NUP50A (Nuclear pore complex protein NUP50A) in Arabidopsis thaliana

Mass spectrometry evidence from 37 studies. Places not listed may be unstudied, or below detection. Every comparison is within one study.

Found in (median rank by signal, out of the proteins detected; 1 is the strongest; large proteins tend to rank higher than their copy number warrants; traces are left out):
• cell suspension culture  no. 830 of 4800 (1 study)
• mature pollen  no. 790 of 3700 (1 study)
• whole plant  no. 2000 of 4800 (4 studies, 1400 to 2800)
• rosette  no. 1900 of 4000 (2 studies, 1500 to 2400)
• cultured cells  no. 1800 of 3500 (3 studies, 1600 to 1900)
• seedling  no. 2300 of 5000 (11 studies, middle half 1500 to 2700)
• dry seed  no. 1700 of 2800 (1 study)
• leaf  no. 1800 of 3200 (6 studies, 1000 to 2500)
• seed  no. 3200 of 7800 (1 study)
• shoot  no. 2800 of 4400 (3 studies, 2400 to 2800)
• root  no. 3700 of 5700 (4 studies, 2100 to 4600)

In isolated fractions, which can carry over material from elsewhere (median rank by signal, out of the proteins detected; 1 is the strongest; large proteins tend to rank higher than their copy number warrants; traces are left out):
• cell suspension culture, soluble fraction  no. 1300 of 6000 (1 study)
• seed, polysomes  no. 1300 of 5300 (1 study)
• seed, monosomes  no. 1600 of 6300 (1 study)

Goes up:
• Cvi-0 vs Col-0, imbibed seeds, polysomal fraction, in seeds of Arabidopsis thaliana accession Cvi-0 vs seeds of Arabidopsis thaliana accession Col-0: 2.8× (n=3)

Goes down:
• imbibed (48 h) vs freshly harvested seeds, polysomal fraction, in seeds of Arabidopsis thaliana accession Col-0: 3.6× (n=3)

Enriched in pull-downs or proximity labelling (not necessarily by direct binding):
• TRB1-GFP pull-down vs EDS1-GFP background control, in anti-GFP pull-downs from nuclei-enriched extracts of leaves of transgenic Arabidopsis thaliana plants: quantified only in TRB1-GFP (n=3)
• GBPL3-TurboID-3HA pull-down vs wild-type control pull-down, in streptavidin pull-downs from biotin-treated 7-day-old Arabidopsis thaliana seedlings: quantified only in GBPL3 bait (n=2)
• CRWN2-TurboID pull-down vs wild-type control, in streptavidin pull-downs from one-week-old Arabidopsis thaliana seedlings: quantified only in CRWN2 bait (n=3)
• CRWN3-TurboID pull-down vs wild-type control, in streptavidin pull-downs from one-week-old Arabidopsis thaliana seedlings: quantified only in CRWN3 bait (n=3)